Pseudomonas aeruginosa hisA, 1-(5-phosphoribosyl)-5-[(5-phosphoribosylamino)methylideneamino] imidazole-4-carboxamide isomerase

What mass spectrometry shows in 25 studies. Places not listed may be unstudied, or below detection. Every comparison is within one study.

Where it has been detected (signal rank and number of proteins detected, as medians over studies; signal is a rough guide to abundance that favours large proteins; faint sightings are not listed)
* intracellular in epithelial cells (Pseudomonas aeruginosa with Homo sapiens) — #740 of 4200 (1 study)
* cultured cells — #600 of 2600 (21 studies, middle half 410 to 840)
* cultured cells (Pseudomonas aeruginosa with Pseudomonas phage WCHPA-P1) — #760 of 3400 (1 study)
* cultured cells (Pseudomonas aeruginosa with Pseudomonas phage phiKZ) — #850 of 3000 (2 studies, 600 to 1100)
* pellicle biofilm — #860 of 1800 (1 study)

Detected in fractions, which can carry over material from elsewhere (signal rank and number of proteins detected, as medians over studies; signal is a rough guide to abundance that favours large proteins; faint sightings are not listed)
* cultured cells, soluble fraction — #430 of 2200 (1 study)
* cultured cells, membranes — #910 of 3600 (1 study)

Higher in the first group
* Pseudomonas aeruginosa UCBPP-PA14 cells in MOPS minimal medium; nutrient-replete growth vs 48 h nitrogen starvation: 3.9× (n=4)

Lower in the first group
* Pseudomonas aeruginosa clinical isolate LESB58 grown in cation-adjusted Mueller-Hinton broth; carbenicillin (4 h) vs untreated 4 h control: 2× (n=4)